**pyc-1, Pyruvate carboxylase 1, Caenorhabditis elegans**

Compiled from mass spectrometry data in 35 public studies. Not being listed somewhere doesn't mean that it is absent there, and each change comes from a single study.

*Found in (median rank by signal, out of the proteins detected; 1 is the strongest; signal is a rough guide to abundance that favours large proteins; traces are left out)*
  adult worm  rank 30 of 2100 (1 study)
  dauer larva  rank 59 of 3100 (1 study)
  larva  rank 100 of 3300 (1 study)
  whole animal  rank 160 of 4700 (4 studies, 85 to 240)
  intestine  rank 150 of 2100 (1 study)
  young adult  rank 200 of 3000 (4 studies, 81 to 580)
  L4 larva  rank 290 of 3800 (2 studies, 230 to 340)
  whole organism  rank 320 of 4100 (6 studies, 230 to 430)
  whole body (Caenorhabditis elegans with Salmonella enterica)  rank 130 of 320 (1 study)
  gravid adult  rank 450 of 3400 (1 study)
  whole worm  rank 300 of 1400 (1 study)
  whole body  rank 560 of 4700 (11 studies, middle half 300 to 610)
  gonad  rank 450 of 2500 (1 study)
  embryo  rank 630 of 1900 (1 study)

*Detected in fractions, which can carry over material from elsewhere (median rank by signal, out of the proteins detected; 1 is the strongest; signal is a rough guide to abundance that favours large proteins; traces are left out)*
  whole-animal lysate, insoluble fraction  rank 50 of 2700 (1 study)
  whole animal, insoluble fraction  rank 72 of 3900 (1 study)
  whole-animal lysate, soluble fraction  rank 150 of 4000 (1 study)
  whole animal, polysomes  rank 160 of 2900 (1 study)
  L4 larva, mitochondria  rank 370 of 5900 (1 study)

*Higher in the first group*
  adult day 5 vs adult day 1, in single whole adult Caenorhabditis elegans worms: 1.6-fold (n=11)

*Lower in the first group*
  added Sip1 vs no added chaperone, in soluble fraction of lysate from non-synchronized hsp-17 deletion Caenorhabditis elegans heated at 37 °C: 1.9-fold (n=4)
  day 5 vs day 1 of adulthood, wild type, in whole adult C. elegans worms: 1.7-fold (n=4)
  daf-2(e1370) vs wild type, both at day 15 of adulthood, in whole adult C. elegans worms: 1.5-fold (n=4)

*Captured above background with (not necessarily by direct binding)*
  GCN-1 pull-down vs N2 control, in GFP-Trap pull-downs from Caenorhabditis elegans: 3.3-fold (n=3)
  SUTU-7::TurboID pull-down vs rab-3 promoter TurboID control pull-down, in streptavidin pull-downs from whole-worm lysates of Caenorhabditis elegans: 8.9-fold (n=3)

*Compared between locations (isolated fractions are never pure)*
  gonad vs intestine, single-worm tissue, in Caenorhabditis elegans: 5.4-fold lower (n=6)
  gonad vs intestine, tissue pooled from five worms, in Caenorhabditis elegans: 6.7-fold lower (n=4)
  gonad vs intestine, in Caenorhabditis elegans: 6.1-fold lower (n=3)